Proteins in extracellular vesicles from the human SKOV-3 ovarian adenocarcinoma cell line [1-194 of 1165]

SKOV-3 is an ovarian adenocarcinoma cell line. Its vesicles were isolated by size exclusion chromatography from serum-free medium conditioned for 24 hours. They served as a non-stem-cell comparison for vesicles from cardiac progenitor cells.

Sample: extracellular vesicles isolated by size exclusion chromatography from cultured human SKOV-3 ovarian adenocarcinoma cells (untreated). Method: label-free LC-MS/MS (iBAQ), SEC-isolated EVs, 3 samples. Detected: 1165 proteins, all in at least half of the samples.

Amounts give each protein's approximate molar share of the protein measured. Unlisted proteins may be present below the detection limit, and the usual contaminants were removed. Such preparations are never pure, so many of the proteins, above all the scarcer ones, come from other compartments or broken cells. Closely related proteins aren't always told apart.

LGALS3BP (Galectin-3-binding protein) [Q08380]: 10%, known location: secreted and extracellular space; SDC1 (Syndecan-1) [P18827]: 6.9%, known location: membrane and secreted; SDC4 (Syndecan-4) [P31431]: 5.6%, known location: membrane and secreted; H4C1 (Histone H4) [P62805]: 5.1%, known location: nucleus and chromosome; ACTB (Actin, cytoplasmic 1) [P60709]: 4%, known location: cytoplasm and cytoskeleton; UBA52/RPS27A/UBB/… (Ubiquitin-ribosomal protein eL40 fusion protein) [P62987]: 2.7%, known location: cytoplasm and nucleus; H2BC13/H2BC14/H2BC15/… (Histone H2B type 1-L) [Q99880]: 2.3%, known location: nucleus and chromosome; HSP90AB1 (Heat shock protein HSP 90-beta) [P08238]: 2%, known location: cytoplasm and melanosome; TUBA1B (Tubulin alpha-1B chain) [P68363]: 1.2%, known location: cytoplasm and cytoskeleton; EEF1A1/EEF1A1P5/EEF1A2 (Elongation factor 1-alpha 1) [P68104]: 1.1%, known location: cytoplasm and nucleus; RPL7 (Large ribosomal subunit protein uL30) [P18124]: 1%, known location: cytoplasm; BSG (Basigin) [P35613]: 1%, known location: melanosome and cell membrane; AGRN (Agrin) [O00468]: 1%, known location: secreted and extracellular space; YWHAZ (14-3-3 protein zeta/delta) [P63104]: 0.96%, known location: cytoplasm and melanosome; TINAGL1 (Tubulointerstitial nephritis antigen-like) [Q9GZM7]: 0.94%, known location: secreted; ANXA2/ANXA2P2 (Annexin A2) [P07355]: 0.87%, known location: secreted and extracellular space; TUBB4B (Tubulin beta-4B chain) [P68371]: 0.84%, known location: cytoplasm and cytoskeleton; HSPA8 (Heat shock cognate 71 kDa protein) [P11142]: 0.76%, known location: cytoplasm and melanosome; HLA-A (HLA class I histocompatibility antigen, A alpha chain) [P04439]: 0.7%, known location: cell membrane and endoplasmic reticulum; SAA1 (Serum amyloid A-1 protein) [P0DJI8]: 0.67%, known location: secreted; GAPDH (Glyceraldehyde-3-phosphate dehydrogenase) [P04406]: 0.63%, known location: cytoplasm and cytosol; S100A14 (Protein S100-A14) [Q9HCY8]: 0.63%, known location: cytoplasm; SLC16A1 (Monocarboxylate transporter 1) [P53985]: 0.58%, known location: cell membrane and basolateral cell membrane; EGFR (Epidermal growth factor receptor) [P00533]: 0.57%, known location: cell membrane and endoplasmic reticulum; RPL8 (Large ribosomal subunit protein uL2) [P62917]: 0.56%, seen in 2 of 3, known location: cytoplasm; FGFBP1 (Fibroblast growth factor-binding protein 1) [Q14512]: 0.56%, known location: secreted and extracellular space; RAP1B/RAP1BL (Ras-related protein Rap-1b) [P61224]: 0.56%, known location: cell membrane and cytoplasm; SLC3A2 (Amino acid transporter heavy chain SLC3A2) [P08195]: 0.54%, known location: apical cell membrane and cell membrane; HSPG2 (Basement membrane-specific heparan sulfate proteoglycan core protein) [P98160]: 0.52%, known location: secreted and extracellular space.
HLA-B (HLA class I histocompatibility antigen, B alpha chain) [P01889]: 0.51%, known location: cell membrane and endoplasmic reticulum; ANXA1 (Annexin A1) [P04083]: 0.5%, known location: nucleus and cytoplasm; PTGFRN (Prostaglandin F2 receptor negative regulator) [Q9P2B2]: 0.49%, known location: endoplasmic reticulum and Golgi; ATP1A1 (Sodium/potassium-transporting ATPase subunit alpha-1) [P05023]: 0.49%, known location: cell membrane and basolateral cell membrane; MVP (Major vault protein) [Q14764]: 0.49%, known location: cytoplasm and nucleus; CD9 (CD9 antigen) [P21926]: 0.48%, known location: cell membrane and membrane; HSPA1B/HSPA1A (Heat shock 70 kDa protein 1B) [P0DMV9]: 0.45%, known location: cytoplasm and cytoskeleton; RPL29 (Large ribosomal subunit protein eL29) [P47914]: 0.45%, seen in 2 of 3, known location: cytoplasm; H1-3/H1-4 (Histone H1.3) [P16402]: 0.45%, known location: nucleus and chromosome; SDCBP (Syntenin-1) [O00560]: 0.44%, known location: cell junction and focal adhesion; PKM (Pyruvate kinase PKM) [P14618]: 0.43%, known location: cytoplasm and nucleus; ACTA1/ACTC1/ACTA2/… (Actin, alpha skeletal muscle) [P68133]: 0.42%, known location: cytoplasm and cytoskeleton; RPL7A (Large ribosomal subunit protein eL8) [P62424]: 0.42%, known location: cytoplasm; RPL27 (Large ribosomal subunit protein eL27) [P61353]: 0.42%, known location: cytoplasm and cytosol; YWHAQ (14-3-3 protein theta) [P27348]: 0.4%, known location: cytoplasm; RAB7A (Ras-related protein Rab-7a) [P51149]: 0.4%, known location: cytoplasmic vesicle and phagosome membrane; TUBB (Tubulin beta chain) [P07437]: 0.4%, known location: cytoplasm and cytoskeleton; RPS8 (Small ribosomal subunit protein eS8) [P62241]: 0.4%, known location: cytoplasm and membrane; H2AZ2/H2AZ1 (Histone H2A.V) [Q71UI9]: 0.39%, known location: nucleus and chromosome; CCT2 (T-complex protein 1 subunit beta) [P78371]: 0.36%, known location: cytoplasm; CCT8 (T-complex protein 1 subunit theta) [P50990]: 0.36%, known location: cytoplasm and cytoskeleton; CLTC (Clathrin heavy chain 1) [Q00610]: 0.36%, known location: cytoplasmic vesicle membrane and membrane; RPL17 (Large ribosomal subunit protein uL22) [P18621]: 0.35%, known location: cytoplasm; RPS3 (Small ribosomal subunit protein uS3) [P23396]: 0.33%, known location: cytoplasm and nucleus; RPS16 (Small ribosomal subunit protein uS9) [P62249]: 0.32%, known location: cytoplasm and nucleus; RPLP2 (Large ribosomal subunit protein P2) [P05387]: 0.32%; ITGB1 (Integrin beta-1) [P05556]: 0.32%, known location: cell membrane and cell projection; RPL18 (Large ribosomal subunit protein eL18) [Q07020]: 0.31%, known location: cytoplasm and cytosol; H1-5 (Histone H1.5) [P16401]: 0.31%, known location: nucleus and chromosome.
RPS9 (Small ribosomal subunit protein uS4) [P46781]: 0.3%, known location: cytoplasm and nucleus; TCP1 (T-complex protein 1 subunit alpha) [P17987]: 0.29%, known location: cytoplasm and cytosol; CD63 (CD63 antigen) [P08962]: 0.28%, known location: cell membrane and lysosome; RPL21 (Large ribosomal subunit protein eL21) [P46778]: 0.28%, known location: cytoplasm and cytosol; RPL22 (Large ribosomal subunit protein eL22) [P35268]: 0.27%, known location: cytoplasm; RPL36 (Large ribosomal subunit protein eL36) [Q9Y3U8]: 0.26%, known location: cytoplasm and cytosol; IFITM3/IFITM1/IFITM2 (Interferon-induced transmembrane protein 3) [Q01628]: 0.26%, known location: cell membrane and late endosome membrane; ANXA11 (Annexin A11) [P50995]: 0.26%, known location: cytoplasm and melanosome; CLU (Clusterin) [P10909]: 0.25%, known location: secreted and cytoplasm; AHCY (Adenosylhomocysteinase) [P23526]: 0.24%, known location: cytoplasm and melanosome; YWHAE (14-3-3 protein epsilon) [P62258]: 0.24%, known location: nucleus and cytoplasm; RAN (GTP-binding nuclear protein Ran) [P62826]: 0.24%, known location: nucleus and cytoplasm; RPL5 (Large ribosomal subunit protein uL18) [P46777]: 0.24%, known location: cytoplasm and nucleus; RPS25 (Small ribosomal subunit protein eS25) [P62851]: 0.23%, known location: cytoplasm; ATP1B1 (Sodium/potassium-transporting ATPase subunit beta-1) [P05026]: 0.23%, known location: cell membrane and apical cell membrane; LAMC1 (Laminin subunit gamma-1) [P11047]: 0.23%, known location: secreted and extracellular space; CCT4 (T-complex protein 1 subunit delta) [P50991]: 0.23%, known location: cytoplasm and melanosome; THBS1 (Thrombospondin-1) [P07996]: 0.22%, known location: secreted and cell surface; RPS26/RPS26P11 (Small ribosomal subunit protein eS26) [P62854]: 0.22%, known location: cytoplasm and cytosol; RPS4X (Small ribosomal subunit protein eS4, X isoform) [P62701]: 0.22%, known location: cytoplasm and nucleus; RAB5C (Ras-related protein Rab-5C) [P51148]: 0.22%, known location: cell membrane and early endosome membrane; CCT3 (T-complex protein 1 subunit gamma) [P49368]: 0.21%, known location: cytoplasm; ARF1/ARF3 (ADP-ribosylation factor 1) [P84077]: 0.2%, known location: Golgi and synapse; CCT5 (T-complex protein 1 subunit epsilon) [P48643]: 0.2%, known location: cytoplasm and cytoskeleton; ENO1 (Alpha-enolase) [P06733]: 0.2%, known location: cytoplasm and cell membrane; CCT6A (T-complex protein 1 subunit zeta) [P40227]: 0.19%, known location: cytoplasm; RPL35 (Large ribosomal subunit protein uL29) [P42766]: 0.19%, seen in 2 of 3, known location: cytoplasm; MARCKS (Myristoylated alanine-rich C-kinase substrate) [P29966]: 0.19%, known location: cell membrane and cytoplasm; RPL6 (Large ribosomal subunit protein eL6) [Q02878]: 0.19%, known location: cytoplasm and cytosol.
MAL2 (Protein MAL2) [Q969L2]: 0.18%, known location: cell membrane and apical cell membrane; YBX1 (Y-box-binding protein 1) [P67809]: 0.18%, known location: cytoplasm and nucleus; RPS14 (Small ribosomal subunit protein uS11) [P62263]: 0.18%, known location: cytoplasm and nucleus; CALM3/CALM2/CALM1 (Calmodulin-3) [P0DP25]: 0.18%, known location: cytoplasm and cytoskeleton; NDRG1 (Protein NDRG1) [Q92597]: 0.17%, known location: cytoplasm and cytosol; CCT7 (T-complex protein 1 subunit eta) [Q99832]: 0.17%, known location: cytoplasm; S100A11 (Protein S100-A11) [P31949]: 0.17%, known location: cytoplasm and nucleus; ATP1B3 (Sodium/potassium-transporting ATPase subunit beta-3) [P54709]: 0.17%, known location: apical cell membrane and basolateral cell membrane; RPS20 (Small ribosomal subunit protein uS10) [P60866]: 0.17%, known location: cytoplasm; LSR (Lipolysis-stimulated lipoprotein receptor) [Q86X29]: 0.17%, known location: cell membrane and cell junction; CD81 (CD81 antigen) [P60033]: 0.17%, known location: cell membrane and basolateral cell membrane; PRDX1 (Peroxiredoxin-1) [Q06830]: 0.17%, known location: cytoplasm and melanosome; PFN1 (Profilin-1) [P07737]: 0.16%, known location: cytoplasm and cytoskeleton; HLA-C (HLA class I histocompatibility antigen, C alpha chain) [P10321]: 0.16%, known location: cell membrane and endoplasmic reticulum; EHD4 (EH domain-containing protein 4) [Q9H223]: 0.16%, known location: early endosome membrane and recycling endosome membrane; RPS11 (Small ribosomal subunit protein uS17) [P62280]: 0.16%, seen in 2 of 3, known location: cytoplasm and nucleus; CFL1 (Cofilin-1) [P23528]: 0.16%, known location: nucleus and cytoplasm; RPL35A (Large ribosomal subunit protein eL33) [P18077]: 0.16%, known location: cytoplasm; BANF1 (Barrier-to-autointegration factor) [O75531]: 0.16%, known location: nucleus and chromosome; LAMB1 (Laminin subunit beta-1) [P07942]: 0.15%, known location: secreted and extracellular space; RPL27A (Large ribosomal subunit protein uL15) [P46776]: 0.15%, known location: cytoplasm; RPS6 (Small ribosomal subunit protein eS6) [P62753]: 0.15%, known location: cytoplasm and nucleus; HSP90AA1 (Heat shock protein HSP 90-alpha) [P07900]: 0.15%, known location: nucleus and cytoplasm; PPIA (Peptidyl-prolyl cis-trans isomerase A) [P62937]: 0.15%, known location: cytoplasm and secreted; NPM1 (Nucleophosmin) [P06748]: 0.15%, known location: nucleus and nucleolus; MYL6 (Myosin light polypeptide 6) [P60660]: 0.15%; RPL11 (Large ribosomal subunit protein uL5) [P62913]: 0.14%, known location: nucleus and nucleolus; ITGA3 (Integrin alpha-3) [P26006]: 0.14%, known location: cell membrane and cell projection; RPS13 (Small ribosomal subunit protein uS15) [P62277]: 0.14%, known location: cytoplasm and nucleus.
MSN (Moesin) [P26038]: 0.14%, known location: cell membrane and cytoplasm; GNAI2 (Guanine nucleotide-binding protein G(i) subunit alpha-2) [P04899]: 0.14%, known location: cytoplasm and cytoskeleton; RPL4 (Large ribosomal subunit protein uL4) [P36578]: 0.14%, known location: cytoplasm; RPL15 (Large ribosomal subunit protein eL15) [P61313]: 0.14%, known location: cytoplasm; RUVBL2 (RuvB-like 2) [Q9Y230]: 0.13%, known location: nucleus and nucleoplasm; LAMA5 (Laminin subunit alpha-5) [O15230]: 0.13%, known location: secreted and extracellular space; SLC1A5 (Neutral amino acid transporter B(0)) [Q15758]: 0.13%, known location: cell membrane and melanosome; CD44 (CD44 antigen) [P16070]: 0.13%, known location: cell membrane and cell projection; RPL13A/RPL13AP3 (Large ribosomal subunit protein uL13) [P40429]: 0.13%, known location: cytoplasm; RPL14 (Large ribosomal subunit protein eL14) [P50914]: 0.13%, known location: cytoplasm; ACTN1 (Alpha-actinin-1) [P12814]: 0.12%, known location: cytoplasm and cytoskeleton; CTNNA1 (Catenin alpha-1) [P35221]: 0.12%, known location: cytoplasm and cytoskeleton; CD47 (Leukocyte surface antigen CD47) [Q08722]: 0.12%, known location: cell membrane; RPL32 (Large ribosomal subunit protein eL32) [P62910]: 0.12%, known location: cytoplasm; GNAI3 (Guanine nucleotide-binding protein G(i) subunit alpha-3) [P08754]: 0.12%, known location: cytoplasm and cell membrane; RAB6A/RAB6B (Ras-related protein Rab-6A) [P20340]: 0.12%, known location: Golgi and cytoplasmic vesicle; NME2/NME2P1 (Nucleoside diphosphate kinase B) [P22392]: 0.12%, known location: cytoplasm and cell projection; DNAJB11 (DnaJ homolog subfamily B member 11) [Q9UBS4]: 0.12%, known location: endoplasmic reticulum; GNB1 (Guanine nucleotide-binding protein G(I)/G(S)/G(T) subunit beta-1) [P62873]: 0.11%; RPL34 (Large ribosomal subunit protein eL34) [P49207]: 0.11%, seen in 2 of 3, known location: cytoplasm and cytosol; EEF1G (Elongation factor 1-gamma) [P26641]: 0.11%; EEF2 (Elongation factor 2) [P13639]: 0.11%, known location: cytoplasm and nucleus; RAC1 (Ras-related C3 botulinum toxin substrate 1) [P63000]: 0.11%, known location: cell membrane and melanosome; GSTP1 (Glutathione S-transferase P) [P09211]: 0.11%, known location: cytoplasm and mitochondrion; RPS18 (Small ribosomal subunit protein uS13) [P62269]: 0.11%, known location: cytoplasm; BASP1 (Brain acid soluble protein 1) [P80723]: 0.11%, known location: cell membrane and cell projection; FN1 (Fibronectin) [P02751]: 0.11%, known location: secreted and extracellular space; ITGB4 (Integrin beta-4) [P16144]: 0.11%, known location: cell membrane and cell junction; RPS2 (Small ribosomal subunit protein uS5) [P15880]: 0.11%, known location: cytoplasm and nucleus.
PDCD6IP (Programmed cell death 6-interacting protein) [Q8WUM4]: 0.11%, known location: cytoplasm and cytosol; SFN (14-3-3 protein sigma) [P31947]: 0.11%, known location: cytoplasm and nucleus; RPL26L1/RPL26 (Ribosomal protein uL24-like) [Q9UNX3]: 0.11%; RAP2B (Ras-related protein Rap-2b) [P61225]: 0.11%, known location: recycling endosome membrane; SLC7A5 (Large neutral amino acids transporter small subunit 1) [Q01650]: 0.1%, known location: apical cell membrane and cell membrane; ANXA7 (Annexin A7) [P20073]: 0.1%; CAV1 (Caveolin-1) [Q03135]: 0.1%, known location: Golgi and cell membrane; RUVBL1 (RuvB-like 1) [Q9Y265]: 0.1%, known location: nucleus and nucleoplasm; VWA1 (von Willebrand factor A domain-containing protein 1) [Q6PCB0]: 0.098%, known location: secreted and extracellular space; CSE1L (Exportin-2) [P55060]: 0.095%, known location: cytoplasm and nucleus; RPL13 (Large ribosomal subunit protein eL13) [P26373]: 0.094%, known location: cytoplasm; RANBP1 (Ran-specific GTPase-activating protein) [P43487]: 0.093%; RPSA (Small ribosomal subunit protein uS2) [P08865]: 0.093%, known location: cell membrane and cytoplasm; ALDOA (Fructose-bisphosphate aldolase A) [P04075]: 0.092%, known location: cytoplasm and myofibril; PAICS (Bifunctional phosphoribosylaminoimidazole carboxylase/phosphoribosylaminoimidazole succinocarboxamide synthetase) [P22234]: 0.09%; EEF1D (Elongation factor 1-delta) [P29692]: 0.088%, known location: nucleus; SNRPF (Small nuclear ribonucleoprotein F) [P62306]: 0.088%, seen in 2 of 3, known location: cytoplasm and cytosol; EHD1 (EH domain-containing protein 1) [Q9H4M9]: 0.087%, known location: recycling endosome membrane and early endosome membrane; DARS1 (Aspartate--tRNA ligase, cytoplasmic) [P14868]: 0.087%, known location: cytoplasm and cytosol; RALA (Ras-related protein Ral-A) [P11233]: 0.087%, known location: cell membrane and cleavage furrow; RAB1B/RAB1C (Ras-related protein Rab-1B) [Q9H0U4]: 0.087%, known location: cytoplasm and membrane; RPL23A (Large ribosomal subunit protein uL23) [P62750]: 0.086%, known location: cytoplasm and nucleus; NQO1 (NAD(P)H dehydrogenase [quinone] 1) [P15559]: 0.085%, known location: cytoplasm and cytosol; RPL10 (Large ribosomal subunit protein uL16) [P27635]: 0.085%, known location: cytoplasm; MYH9 (Myosin-9) [P35579]: 0.085%, known location: cytoplasm and cytoskeleton; TPP2 (Tripeptidyl-peptidase 2) [P29144]: 0.085%, known location: cytoplasm and nucleus; NRAS (GTPase NRas) [P01111]: 0.084%, known location: cell membrane and Golgi; FASN (Fatty acid synthase) [P49327]: 0.084%, known location: cytoplasm and melanosome; HNRNPK (Heterogeneous nuclear ribonucleoprotein K) [P61978]: 0.083%, known location: cytoplasm and nucleus.
RPL19 (Large ribosomal subunit protein eL19) [P84098]: 0.083%, seen in 2 of 3, known location: cytoplasm; APLP2 (Amyloid beta precursor like protein 2) [Q06481]: 0.083%, known location: cell membrane and nucleus; HSPE1 (10 kDa heat shock protein, mitochondrial) [P61604]: 0.082%, known location: mitochondrion; LANCL2 (LanC-like protein 2) [Q9NS86]: 0.082%, known location: nucleus and cytoplasm; TMBIM1 (Protein lifeguard 3) [Q969X1]: 0.081%, known location: membrane and lysosome; YWHAB (14-3-3 protein beta/alpha) [P31946]: 0.08%, known location: cytoplasm and melanosome; F3 (Tissue factor) [P13726]: 0.08%, known location: membrane and secreted; EIF4A1 (Eukaryotic initiation factor 4A-I) [P60842]: 0.078%, known location: cytoplasm and perinuclear region; EIF3C/EIF3CL (Eukaryotic translation initiation factor 3 subunit C) [Q99613]: 0.076%, known location: cytoplasm; ITGA6 (Integrin alpha-6) [P23229]: 0.076%, known location: cell membrane; YWHAG (14-3-3 protein gamma) [P61981]: 0.076%, known location: cytoplasm and cytosol; MYL12A/MYL12B (Myosin regulatory light chain 12A) [P19105]: 0.075%; PDCD6 (Programmed cell death protein 6) [O75340]: 0.074%, known location: endoplasmic reticulum and cytoplasmic vesicle; LDHA (L-lactate dehydrogenase A chain) [P00338]: 0.074%, known location: cytoplasm; PHLDA2 (Pleckstrin homology-like domain family A member 2) [Q53GA4]: 0.074%, known location: cytoplasm and membrane; RPS19 (Small ribosomal subunit protein eS19) [P39019]: 0.074%, known location: cytoplasm and nucleus; RAB11B/RAB11A (Ras-related protein Rab-11B) [Q15907]: 0.073%, known location: recycling endosome membrane and cytoplasmic vesicle; SRSF2 (Serine/arginine-rich splicing factor 2) [Q01130]: 0.073%, known location: nucleus and nucleoplasm; MFGE8 (Lactadherin) [Q08431]: 0.073%, known location: membrane and secreted; FKBP1A (Peptidyl-prolyl cis-trans isomerase FKBP1A) [P62942]: 0.072%, known location: cytoplasm and cytosol.

Syndecans 1 and 4, galectin-3-binding protein and the tetraspanin CD9 are prominent, together with syntenin-1. Epithelial features such as EGFR and S100A14 also appear. Cytosolic chaperones, tubulins and ribosomal proteins are present as well, which is common in vesicle preparations.